Title: LCP1, Lymphocyte cytosolic protein 1, Felis catus

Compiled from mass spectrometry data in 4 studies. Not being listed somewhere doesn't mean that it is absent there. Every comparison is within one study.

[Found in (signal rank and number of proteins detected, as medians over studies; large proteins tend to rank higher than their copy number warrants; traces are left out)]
- renal cortex  rank 120 of 2600 (1 study)
- renal medulla  rank 170 of 2400 (1 study)
- blood serum  rank 150 of 1600 (1 study)
- oocytes  rank 420 of 3200 (1 study)
- connective tissue  rank 810 of 1800 (1 study)